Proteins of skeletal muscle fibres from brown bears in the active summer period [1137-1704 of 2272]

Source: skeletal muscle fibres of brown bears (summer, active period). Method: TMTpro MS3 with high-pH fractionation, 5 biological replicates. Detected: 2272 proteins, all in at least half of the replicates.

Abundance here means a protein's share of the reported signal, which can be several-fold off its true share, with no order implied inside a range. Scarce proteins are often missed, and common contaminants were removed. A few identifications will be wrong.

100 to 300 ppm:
Casein kinase II subunit beta (A0A452QH43); Protein kinase domain-containing protein (A0A452QIY0); 40S ribosomal protein S15a (A0A452RDU2); Actin binding LIM protein family member 2 (ABLIM2); Barrier-to-autointegration factor (BANF1); Cysteine--tRNA ligase (CARS1); Cell cycle progression 1 (CCPG1); Heterochromatin protein 1-binding protein 3 (HP1BP3); Kynurenine--oxoglutarate transaminase 3 (KYAT3); Lysocardiolipin acyltransferase 1 (LCLAT1); Alpha-1-acid glycoprotein (LOC123788037); NADH dehydrogenase [ubiquinone] 1 alpha subcomplex assembly factor 3 (NDUFAF3); Proteasome subunit beta (PSMB3); Proteasome 26S subunit, non-ATPase 12 (PSMD12); Isoform of A0A452QRK8, GTP-binding nuclear protein Ran (RAN); Ribosomal protein S14 (RPS14); Saccharopine dehydrogenase (putative) (SCCPDH); GOLD domain-containing protein (TMED10); Tripartite motif containing 55 (TRIM55).

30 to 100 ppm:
Myosin_tail_1 domain-containing protein (A0A452Q7F2); 60S ribosomal protein L9 (A0A452Q819); Reticulocalbin-1 (A0A452Q838); SCOT1 transferase (A0A452Q861); Isoform of A0A452Q889, 60S ribosomal protein L37a (A0A452Q897); Calpain-2 catalytic subunit (A0A452Q8K0); Aldedh domain-containing protein (A0A452Q9G6); Peptidase_M1_N domain-containing protein (A0A452QBR4); CTNA1 protein (A0A452QCM3); Cytochrome c oxidase assembly factor 7 (A0A452QE35); Fibulin-5 (A0A452QE58).
Aldo_ket_red domain-containing protein (A0A452QE69); ECH_2 domain-containing protein (A0A452QHV4); Isoform of A0A452QK68, Mitochondrial import receptor subunit TOM5 homolog (A0A452QK77); 60S ribosomal protein L23a (A0A452QKC3); MSC domain-containing protein (A0A452QKE4); Isoform of A0A452QLK5, Far upstream element-binding protein 1 (A0A452QLI3); Acyltransf_C domain-containing protein (A0A452QP26); Staphylococcal nuclease domain-containing protein 1 (A0A452QP47); Laminin subunit alpha 5 (A0A452QRJ5); Ribosomal protein S21 (A0A452QRN6); 14_3_3 domain-containing protein (A0A452QTR5).
Glutathione transferase (A0A452QTT9); Ig-like domain-containing protein (A0A452QV88); TSC22 domain family protein 3 (A0A452QXD9); APH domain-containing protein (A0A452QYN0); Aldedh domain-containing protein (A0A452QZ08); Myosin motor domain-containing protein (A0A452QZM1); Malic_M domain-containing protein (A0A452R0B0); Ribosomal protein L27 (A0A452R2T3); Peroxisomal enoyl-CoA hydratase/L-3-hydroxyacyl-CoA dehydrogenase (A0A452R2U3); Isoform of A0A452R6M1, Pregnancy zone protein-like (A0A452R6M6); ATP-binding cassette sub-family B member 10, mitochondrial (A0A452R7Y7).
RB6I2 protein (A0A452R846); I/LWEQ domain-containing protein (A0A452RAL8); RH1 domain-containing protein (A0A452RBW0); t-SNARE coiled-coil homology domain-containing protein (A0A452RDV3); 40S ribosomal protein S26 (A0A452RHN4); Cytochrome P450 family 4 subfamily A member 22 (A0A452RJB8); Isoform of A0A452RJM2, CAP_N domain-containing protein (A0A452RJL9); LRRcap domain-containing protein (A0A452RLM2); Tenascin XB (A0A452RN78); Pre-mRNA processing factor 40 homolog A (A0A452RRR9); Supervillin (A0A452RRW4).
60S ribosomal protein L28 (A0A452RST9); Ribosomal_S10 domain-containing protein (A0A452RT39); Isoform of A0A452RUW8, Transforming acidic coiled-coil containing protein 2 (A0A452RUY7); zf-Tim10_DDP domain-containing protein (A0A452RW04); Selenium-binding protein 1 (A0A452RYZ5); Guanine deaminase (A0A452RZN4); Cytochrome b5 heme-binding domain-containing protein (A0A452S0I2); Vacuolar protein sorting 13 homolog A (A0A452S191); MitMem_reg domain-containing protein (A0A452S1X8); Haptoglobin (A0A452S2W8); PH domain-containing protein (A0A452S383).
Ras-related protein Rab-9A (A0A452S538); 60S ribosomal protein L35a (A0A452S807); Isoform of A0A452SA76, Peroxiredoxin-6 (A0A452SA42); Peptidase_M13 domain-containing protein (A0A452SAE2); EMAP like 2 (A0A452SD01); Apolipoprotein C-I (A0A452SDT0); BRO1 domain-containing protein (A0A452SEJ9); J domain-containing protein (A0A452SI84); Methylcrotonoyl-CoA carboxylase (A0A452SJH1); PRKG1_interact domain-containing protein (A0A452SJK4); Apolipoprotein A-II (A0A452SLB8).
TSC22 domain family protein 1 (A0A452SLV0); OBG-type G domain-containing protein (A0A452SLY3); SCP domain-containing protein (A0A452SPJ2); Multiple coagulation factor deficiency 2, ER cargo receptor complex subunit (A0A452SS26); Ig-like domain-containing protein (A0A452STL8); Trans-Golgi network integral membrane protein 2 (A0A452SU43); 40S ribosomal protein S25 (A0A452SUE6); Aldo_ket_red domain-containing protein (A0A452SVP4); Alanine--tRNA ligase (AARS); AA_TRNA_LIGASE_II_ALA domain-containing protein (AARSD1); ATP binding cassette subfamily B member 7 (ABCB7).
ATP binding cassette subfamily B member 8 (ABCB8); ABC-type glutathione-S-conjugate transporter (ABCC1); ATP binding cassette subfamily F member 1 (ABCF1); Abhydrolase domain containing 11 (ABHD11); Abraxas 2, BRISC complex subunit (ABRAXAS2); Acyl-CoA dehydrogenase family member 8 (ACAD8); Apoptotic chromatin condensation inducer 1 (ACIN1); Acyl-CoA thioesterase 6 (ACOT6); Acyl-CoA synthetase medium chain family member 5 (ACSM5); Actin related protein 2 (ACTR2); Hydroxyacid-oxoacid transhydrogenase, mitochondrial (ADHFE1).
Protein argonaute-2 (AGO2); 1-acylglycerol-3-phosphate O-acyltransferase 3 (AGPAT3); Alkylglycerone-phosphate synthase (AGPS); Isoform of A0A452RTW2, Agrin (AGRN); Adenosylhomocysteinase like 1 (AHCYL1); Aminoacyl tRNA synthase complex-interacting multifunctional protein 2 (AIMP2); Peptidylprolyl isomerase (AIP); A-kinase anchoring protein 12 (AKAP12); A-kinase anchoring protein 8 (AKAP8); Ankyrin 2 (ANK2); Ankyrin repeat domain 1 (ANKRD1).
AP-2 complex subunit mu (AP2M1); Pentaxin (APCS); Acylamino-acid-releasing enzyme (APEH); DNA-(apurinic or apyrimidinic site) endonuclease (APEX1); Apoptosis inhibitor 5 (API5); Adipocyte plasma membrane-associated protein (APMAP); ADP-ribosylation factor (ARF1); ADP-ribosylation factor (ARF4); Rho GTPase activating protein 1 (ARHGAP1); Isoform of A0A452SCJ5, RBR-type E3 ubiquitin transferase (ARIH1); ADP ribosylation factor like GTPase 8B (ARL8B).
Armadillo repeat containing X-linked 3 (ARMCX3); Isoform of A0A452Q7L1, Arp2/3 complex 34 kDa subunit (ARPC2); Isoform of A0A452QL21, Actin-related protein 2/3 complex subunit 5 (ARPC5); Sodium/potassium-transporting ATPase subunit beta (ATP1B2); Sodium/potassium-transporting ATPase subunit beta (ATP1B4); H(+)-transporting two-sector ATPase (ATP6V1A); Vacuolar proton pump subunit B (ATP6V1B2); V-type proton ATPase subunit C (ATP6V1C1); ATPase H+ transporting V1 subunit E1 (ATP6V1E1); V-type proton ATPase subunit G (ATP6V1G1); Large proline-rich protein BAG6 (BAG6).
BCL2 antagonist/killer 1 (BAK1); Basal cell adhesion molecule (Lutheran blood group) (BCAM); Mitochondrial chaperone BCS1 (BCS1L); 3-hydroxybutyrate dehydrogenase 2 (BDH2); Bleomycin hydrolase (BLMH); Phosphoglycerate mutase (BPGM); Blood vessel epicardial substance (BVES); Chromosome 1 open reading frame 50 (C1orf50); Complement C4 gamma chain (C4A); Chromosome 4 open reading frame 54 (C4orf54); Carbonic anhydrase 1 (CA1).
Calcium homeostasis modulator family member 5 (CALHM5); TIP120 domain-containing protein (CAND1); Adenylyl cyclase-associated protein (CAP1); Cell cycle associated protein 1 (CAPRIN1); Carnosine N-methyltransferase (CARNMT1); Carnosine synthase 1 (CARNS1); Calsequestrin (CASQ2); Carbonyl reductase 4 (CBR4); Coiled-coil domain containing 124 (CCDC124); Coiled-coil domain containing 47 (CCDC47); Coiled-coil domain containing 6 (CCDC6).
CD200 molecule (CD200); Tetraspanin (CD63); CD81 molecule (CD81); Hsp90 co-chaperone Cdc37 (CDC37); CDK5 regulatory subunit associated protein 3 (CDK5RAP3); Complement factor I (CFI); Coiled-coil-helix-coiled-coil-helix domain containing 5 (CHCHD5); Clustered mitochondria protein homolog (CLUH); UMP-CMP kinase (CMPK1); Canopy FGF signaling regulator 4 (CNPY4); Coenzyme A synthase (COASY).
Collagen type XII alpha 1 chain (COL12A1); Collagen type XV alpha 1 chain (COL15A1); Collagen type III alpha 1 chain (COL3A1); COMM domain containing 8 (COMMD8); Coatomer subunit alpha (COPA); Coatomer subunit gamma (COPG1); COP9 signalosome subunit 5 (COPS5); COP9 signalosome subunit 7A (COPS7A); Coenzyme Q10B (COQ10B); Protein disulfide-isomerase (CRELD1); Casein kinase 1 alpha 1 (CSNK1A1).
Cysteine and glycine rich protein 1 (CSRP1); Cystatin B (CSTB); C-terminal binding protein 1 (CTBP1); CCCTC-binding factor (CTCF); Catenin beta 1 (CTNNB1); Cortactin (CTTN); Cullin 1 (CUL1); Cullin 2 (CUL2); Cullin 3 (CUL3); Cullin 4A (CUL4A); Cullin 5 (CUL5).
Cysteine-rich and transmembrane domain-containing protein 1 (CYSTM1); Death associated protein 3 (DAP3); Dynactin subunit 3 (DCTN3); Dimethylargininase (DDAH1); Dolichyl-diphosphooligosaccharide--protein glycosyltransferase 48 kDa subunit (DDOST); RNA helicase (DDX39A); Probable ATP-dependent RNA helicase DDX5 (DDX5); RNA helicase (DDX6); Density-regulated protein (DENR); Dehydrogenase/reductase 7 (DHRS7); Direct IAP-binding protein with low pI (DIABLO).
Distal membrane arm assembly complex 2 (DMAC2); Dematin actin binding protein (DMTN); DnaJ heat shock protein family (Hsp40) member B2 (DNAJB2); DnaJ heat shock protein family (Hsp40) member C28 (DNAJC28); Dipeptidyl peptidase 4 (DPP4); Dipeptidyl peptidase 9 (DPP9); Dystonin (DST); Dynein light intermediate chain (DYNC1LI1); Dynein light chain (DYNLL2); Enoyl-CoA hydratase domain containing 2 (ECHDC2); Endothelial differentiation related factor 1 (EDF1).
EF-hand domain family member D2 (EFHD2); Protein-synthesizing GTPase (EIF2S3B); Eukaryotic translation initiation factor 3 subunit D (EIF3D); Eukaryotic translation initiation factor 3 subunit H (EIF3H); ELAV-like protein (ELAVL1); Elongin B (ELOB); ER membrane protein complex subunit 8 (EMC8); Emerin (EMD); EMAP like 1 (EML1); Bis(5'-adenosyl)-triphosphatase (ENPP4); Endosulfine alpha (ENSA).
Erythrocyte membrane protein band 4.1 like 2 (EPB41L2); Erythrocyte membrane protein band 4.2 (EPB42); Endoplasmic reticulum aminopeptidase 1 (ERAP1); Endothelial cell adhesion molecule (ESAM); Extended synaptotagmin 2 (ESYT2); EWS RNA binding protein 1 (EWSR1); Exo/endonuclease G (EXOG); Family with sequence similarity 210 member A (FAM210A); Family with sequence similarity 234 member A (FAM234A); F-box protein 40 (FBXO40); Fermitin family member 2 (FERMT2).
Fat storage inducing transmembrane protein 2 (FITM2); Fascin (FSCN1); Fibronectin type III and SPRY domain containing 2 (FSD2); FMR1 autosomal homolog 1 (FXR1); G3BP stress granule assembly factor 1 (G3BP1); G3BP stress granule assembly factor 2 (G3BP2); GABA type A receptor-associated protein (GABARAP); Glyceraldehyde-3-phosphate dehydrogenase (GAPDHS); Trifunctional purine biosynthetic protein adenosine-3 (GART); Glycine amidinotransferase (GATM); 1,4-alpha-glucan branching enzyme (GBE1).
Golgi apparatus protein 1 (GLG1); Lactoylglutathione lyase (GLO1); Glutaredoxin (GLRX); G protein subunit beta 4 (GNB4); Golgin A3 (GOLGA3); Gephyrin (GPHN); G protein pathway suppressor 1 (GPS1); Glutathione peroxidase (GPX4); Growth factor receptor bound protein 2 (GRB2); Glyoxylate and hydroxypyruvate reductase (GRHPR); GRIP1 associated protein 1 (GRIPAP1).
Granulin precursor (GRN); Glutathione reductase (GSR); Glycophorin C (Gerbich blood group) (GYPC); H1.5 linker histone, cluster member (H1-5); Histone H2B (H2BC21); Histidine--tRNA ligase (HARS2); Heme binding protein 1 (HEBP1); E3 ubiquitin-protein ligase (HECTD1); Histidine triad nucleotide binding protein 3 (HINT3); High mobility group protein HMG-I/HMG-Y (HMGA1); Heterogeneous nuclear ribonucleoprotein D (HNRNPD).
Heterogeneous nuclear ribonucleoprotein M (HNRNPM); Homer scaffold protein 2 (HOMER2); Hypoxanthine phosphoribosyltransferase (HPRT1); Hemopexin (HPX); Hydroxysteroid 11-beta dehydrogenase 1 (HSD11B1); Hydroxysteroid 17-beta dehydrogenase 11 (HSD17B11); Heat shock protein family A (Hsp70) member 4 like (HSPA4L); Heat shock protein family B (small) member 3 (HSPB3); Heat shock protein beta-8 (HSPB8); HIV-1 Tat specific factor 1 (HTATSF1); HtrA serine peptidase 2 (HTRA2).
Isoleucine--tRNA ligase (IARS1); Immunoglobulin-binding protein 1 (IGBP1); Immunoglobulin heavy constant mu (IGHM); Isoform of A0A452RV94, Interleukin enhancer binding factor 3 (ILF3); Inositol-1-monophosphatase (IMPA1); Isochorismatase domain containing 1 (ISOC1); Isoform of A0A452S240, Isochorismatase domain containing 2 (ISOC2); IST1 homolog (IST1); Integrin subunit alpha 1 (ITGA1); Integrin subunit alpha V (ITGAV); Integrin subunit beta 1 binding protein 2 (ITGB1BP2).
KN motif and ankyrin repeat domains 3 (KANK3); Lysine--tRNA ligase (KARS1); Kinesin light chain (KLC4); Karyopherin subunit alpha 4 (KPNA4); Importin subunit alpha (KPNA6); Lysosomal associated membrane protein 1 (LAMP1); Lysosomal associated membrane protein 2 (LAMP2); Ragulator complex protein LAMTOR1 (LAMTOR1); Leucine--tRNA ligase (LARS2); Galectin (LGALSL); Leiomodin 2 (LMOD2).
Leiomodin 3 (LMOD3); Peptidyl-prolyl cis-trans isomerase (LOC123778334); SpaA domain-containing protein (LOC123778600); Isoform of A0A452RJD2, Membrane cofactor protein (LOC123785802); PrdX deacylase domain-containing protein 1 (LOC123785939); 60S ribosomal protein L38 (LOC123801904); Histone H3 (LOC123803075); Lysophosphatidylcholine acyltransferase 3 (LPCAT3); LDL receptor related protein associated protein 1 (LRPAP1); Leucine rich repeat containing 2 (LRRC2); Leucine rich repeat containing 39 (LRRC39).
Leucine rich repeat containing 59 (LRRC59); Palmitoyl-protein hydrolase (LYPLA1); LYR motif containing 4 (LYRM4); LYR motif-containing protein 9 (LYRM9); Protein kinase domain-containing protein (MAP2K2); Mitogen-activated protein kinase kinase 3 (MAP2K3); Mitogen-activated protein kinase (MAPK1); Mitogen-activated protein kinase 14 (MAPK14); Non-specific serine/threonine protein kinase (MAPKAPK3); Microtubule-associated protein RP/EB family member 1 (MAPRE1); Microtubule-associated protein RP/EB family member 2 (MAPRE2).
S-adenosylmethionine synthase (MAT2A); Muscleblind like splicing regulator 2 (MBNL2); Malonyl-CoA-acyl carrier protein transacylase (MCAT); Methylcrotonoyl-CoA carboxylase 1 (MCCC1); Methyltransferase like 7A (METTL7A); Mitochondrial fission factor (MFF); Monoglyceride lipase (MGLL); Metabolism of cobalamin associated A (MMAA); Metabolism of cobalamin associated B (MMAB); Myosin phosphatase Rho interacting protein (MPRIP); Mitochondrial ribosomal protein L1 (MRPL1).
Mitochondrial ribosomal protein L12 (MRPL12); Mitochondrial ribosomal protein L13 (MRPL13); 39S ribosomal protein L16, mitochondrial (MRPL16); Mitochondrial ribosomal protein L19 (MRPL19); 39S ribosomal protein L20, mitochondrial (MRPL20); 39S ribosomal protein L30, mitochondrial (MRPL30); 39S ribosomal protein L34, mitochondrial (MRPL34); Mitochondrial ribosomal protein L42 (MRPL42); Mitochondrial ribosomal protein L43 (MRPL43); Mitochondrial ribosomal protein L44 (MRPL44); Mitochondrial ribosomal protein L45 (MRPL45).
39S ribosomal protein L46, mitochondrial (MRPL46); Mitochondrial ribosomal protein L47 (MRPL47); 39S ribosomal protein L50, mitochondrial (MRPL50); Mitochondrial ribosomal protein L53 (MRPL53); 39S ribosomal protein L55, mitochondrial (MRPL55); Mitochondrial ribosomal protein L57 (MRPL57); Mitochondrial ribosomal protein S23 (MRPS23); Mitochondrial ribosomal protein S25 (MRPS25); Mitochondrial ribosomal protein S27 (MRPS27); Mitochondrial ribosomal protein S6 (MRPS6); Mitochondrial ribosomal protein S7 (MRPS7).
Mitochondrial ribosomal protein S9 (MRPS9); Moesin (MSN); Peptide-methionine (R)-S-oxide reductase (MSRB2); Metadherin (MTDH); Mitochondrial fission regulator 1 like (MTFR1L); Mitochondrial translational initiation factor 3 (MTIF3); Isoform of A0A452S3C6, Metaxin (MTX1); Myosin light chain 9 (MYL9); Myosin ID (MYO1D); NAD(P)H-hydrate epimerase (NAXE); Nicalin (NCLN).
NADH dehydrogenase [ubiquinone] 1 alpha subcomplex subunit 11 (NDUFA11); Complex I intermediate-associated protein 30, mitochondrial (NDUFAF1); NADH dehydrogenase [ubiquinone] 1 alpha subcomplex assembly factor 4 (NDUFAF4); NADH:ubiquinone oxidoreductase complex assembly factor 6 (NDUFAF6); NADH:ubiquinone oxidoreductase complex assembly factor 8 (NDUFAF8); Ubiquitin-like protein NEDD8 (NEDD8); NIMA related kinase 7 (NEK7); Cysteine desulfurase, mitochondrial (NFS1); Nicotinamide-nucleotide adenylyltransferase (NMNAT1); NPL4 homolog, ubiquitin recognition factor (NPLOC4); Neuroplastin (NPTN).
NAD(P)H quinone dehydrogenase 1 (NQO1); 5'-nucleotidase domain containing 3 (NT5DC3); 5'-nucleotidase (NT5E); Nuclear migration protein nudC (NUDC); Nucleoporin 210 (NUP210); Nuclear pore complex protein Nup93 (NUP93); OCIA domain containing 1 (OCIAD1); Oxysterol-binding protein (OSBP); Oxysterol-binding protein (OSBPL1A); Poly(A) binding protein nuclear 1 (PABPN1); Platelet-activating factor acetylhydrolase IB subunit alpha (PAFAH1B1).
AIRC domain-containing protein (PAICS); Paralemmin (PALM); 4'-phosphopantetheine phosphatase (PANK4); Poly [ADP-ribose] polymerase (PARP1); Parvin beta (PARVB); PDGFA associated protein 1 (PDAP1); Phosducin like 3 (PDCL3); Peptide deformylase (PDF); Protein-serine/threonine kinase (PDK1); Peroxisomal membrane protein PEX14 (PEX14); Prefoldin subunit 4 (PFDN4).
6-phosphofructo-2-kinase/fructose-2,6-biphosphatase 1 (PFKFB1); Phosphoglycerate mutase (PGAM4); PGAM family member 5, mitochondrial serine/threonine protein phosphatase (PGAM5); Phosphoglucomutase 2 like 1 (PGM2L1); Peptidyl-prolyl cis-trans isomerase (PIN1); Peptidyl-prolyl cis-trans isomerase (PIN4); Phospholipase A2 activating protein (PLAA); Plasminogen receptor with a C-terminal lysine (PLGRKT); Perilipin (PLIN5); Isoform of A0A452SCB6, Phospholipid phosphatase 1 (PLPP1); Plastin 3 (PLS3).
Pyridoxal 5'-phosphate synthase (PNPO); Proteasome maturation protein (POMP); Inorganic diphosphatase (PPA1); PPFIA binding protein 2 (PPFIBP2); Protein-serine/threonine phosphatase (PPM1B); Protein phosphatase 1 regulatory subunit (PPP1R12A); Protein phosphatase inhibitor 2 (PPP1R2); Protein phosphatase 1 regulatory subunit 7 (PPP1R7); Serine/threonine-protein phosphatase 2A 56 kDa regulatory subunit (PPP2R5D); Serine/threonine-protein phosphatase (PPP5C); Serine/threonine-protein phosphatase (PPP6C).
Prolyl endopeptidase (PREP); cAMP-dependent protein kinase (PRKACB); Protein kinase C theta (PRKCQ); Protein arginine methyltransferase 1 (PRMT1); Major prion protein (PRNP); Proline rich basic protein 1 (PROB1); Peroxiredoxin-like 2A (PRXL2A); PC4 and SFRS1 interacting protein 1 (PSIP1); Proteasome subunit beta (PSMB2); Proteasome subunit beta (PSMB4); Proteasome subunit beta (PSMB7).
26S proteasome non-ATPase regulatory subunit 5 (PSMD5); 26S proteasome non-ATPase regulatory subunit 6 (PSMD6); 26S proteasome non-ATPase regulatory subunit 8 (PSMD8); Protein tyrosine phosphatase mitochondrial 1 (PTPMT1); Aminoacyl-tRNA hydrolase (PTRH2); Purine rich element binding protein B (PURB); Glutamine--tRNA ligase (QARS1); Ras-related protein Rab-21 (RAB21); RAB24, member RAS oncogene family (RAB24); RAB2A, member RAS oncogene family (RAB2A); RAB5A, member RAS oncogene family (RAB5A).
RAB5C, member RAS oncogene family (RAB5C); Geranylgeranyl transferase type-2 subunit alpha (RABGGTA); UV excision repair protein RAD23 (RAD23A); RAN binding protein 1 (RANBP1); RAP1A, member of RAS oncogene family (RAP1A); RNA binding motif protein 4 (RBM4); Retinol dehydrogenase 13 (RDH13); Raftlin, lipid raft linker 1 (RFTN1); Rab interacting lysosomal protein (RILP); Ribonuclease inhibitor (RNH1); 60S ribosomal protein L23 (RPL23).
60S ribosomal protein L30 (RPL30); 60S ribosomal protein L36 (RPL36); 60S ribosomal protein L36a (RPL36A); Ribosomal protein lateral stalk subunit P1 (RPLP1); Isoform of A0A452S1F8, Ribosomal protein S16 (RPS16); 40S ribosomal protein S23 (RPS23); 40S ribosomal protein S24 (RPS24); 40S ribosomal protein S28 (RPS28); 40S ribosomal protein S6 (RPS6); Ribosomal protein S6 kinase A3 (RPS6KA3); Isoform of A0A452RZ06, 40S ribosomal protein S8 (RPS8).
RNA 3'-terminal-phosphate cyclase (ATP) (RTCA); Protein S100 (S100A16); Protein S100 (S100A9); Scaffold attachment factor B2 (SAFB2); Histone deacetylase complex subunit SAP18 (SAP18); Secretion associated Ras related GTPase 1A (SAR1A); Ribosome maturation protein SBDS (SBDS); Scavenger receptor class B member 2 (SCARB2); Sodium channel subunit beta-1 (SCN1B); Sodium voltage-gated channel beta subunit 4 (SCN4B); Secernin 3 (SCRN3).
Septin 9 (SEPTIN9); SET like protein (SETSIP); Splicing factor 3a subunit 1 (SF3A1); Splicing factor 3a subunit 3 (SF3A3); Splicing factor 3b subunit 2 (SF3B2); Splicing factor proline and glutamine rich (SFPQ); Serine hydroxymethyltransferase (SHMT2); Sirtuin 2 (SIRT2); NAD-dependent protein deacylase sirtuin-5, mitochondrial (SIRT5); Mitochondrial dicarboxylate carrier (SLC25A10); Na(+)/H(+) exchange regulatory cofactor NHE-RF (SLC9A3R2).
Non-specific serine/threonine protein kinase (SLK); Structural maintenance of chromosomes protein (SMC1A); Small integral membrane protein 12 (SMIM12); Synaptosomal-associated protein (SNAP23); U1 small nuclear ribonucleoprotein 70 kDa (SNRNP70); Sorting nexin-2 (SNX2); Sorting nexin-3 (SNX3); Sorting nexin (SNX5); Sperm-associated antigen 7 (SPAG7); SPARC like 1 (SPARCL1); SPRY domain containing 4 (SPRYD4).
Signal recognition particle 9 kDa protein (SRP9); Serine and arginine rich splicing factor 7 (SRSF7); Sarcospan (SSPN); Translocon-associated protein subunit alpha (SSR1); SH3 and cysteine rich domain 3 (STAC3); StAR related lipid transfer domain containing 5 (STARD5); Signal transducer and activator of transcription (STAT1); Signal transducer and activator of transcription (STAT3); Signal transducer and activator of transcription (STAT5A); Serine/threonine kinase 26 (STK26); Serine/threonine kinase 38 like (STK38L).
Stomatin (STOM); Serine/threonine kinase receptor associated protein (STRAP); Striatin 3 (STRN3); Dolichyl-diphosphooligosaccharide--protein glycotransferase (STT3A); Dolichyl-diphosphooligosaccharide--protein glycotransferase (STT3B); Syntaxin 4 (STX4); Dual specificity phosphatase 27, atypical (STYXL2); Synaptopodin (SYNPO); Translational activator of cytochrome c oxidase I (TACO1); TATA-box binding protein associated factor 15 (TAF15); Transaldolase (TALDO1).
Isoform of A0A452QH35, Tektin 2 (TEKT2); Testis expressed 264, ER-phagy receptor (TEX264); Trafficking from ER to golgi regulator (TFG); Thrombospondin 4 (THBS4); Threonine synthase like 1 (THNSL1); Thyroid hormone receptor associated protein 3 (THRAP3); GOLD domain-containing protein (TMED2); Transmembrane p24 trafficking protein 4 (TMED4); Transmembrane p24 trafficking protein 7 (TMED7); Transmembrane protein 143 (TMEM143); Transmembrane protein 38A (TMEM38A).
Transmembrane protein 43 (TMEM43); Tropomodulin 3 (TMOD3); Isoform of A0A452QJY2, Thymopoietin (TMPO); Thioredoxin related transmembrane protein 1 (TMX1); Thioredoxin related transmembrane protein 4 (TMX4); Troponin T2, cardiac type (TNNT2); Translocase of outer mitochondrial membrane 40 like (TOMM40L); DNA topoisomerase I (TOP1); TPD52 like 2 (TPD52L2); Trafficking kinesin protein 1 (TRAK1); Trafficking protein particle complex 8 (TRAPPC8).
Tripartite motif containing 21 (TRIM21); Thyroid hormone receptor interactor 10 (TRIP10); TSC22 domain family member 4 (TSC22D4); Tetratricopeptide repeat domain 9 (TTC9); Transthyretin (TTR); Tubulin gamma chain (TUBG2); Thioredoxin 2 (TXN2); Gonadotropin-releasing hormone receptor (UBA6); Ubiquitin associated protein 2 like (UBAP2L); E3 ubiquitin-protein ligase (UBR3); Ubiquitin protein ligase E3 component n-recognin 4 (UBR4).
E3 UFM1-protein ligase 1 (UFL1); Ubiquitin carboxyl-terminal hydrolase (USP4); Ubiquitin carboxyl-terminal hydrolase 47 (USP47); Valine--tRNA ligase (VARS1); Vesicle amine transport 1 (VAT1); VPS26, retromer complex component A (VPS26A); Vacuolar protein sorting-associated protein 35 (VPS35); von Willebrand factor A domain-containing protein 1 (VWA1); X-prolyl aminopeptidase 1 (XPNPEP1); Tyrosine 3-monooxygenase/tryptophan 5-monooxygenase activation protein eta (YWHAH).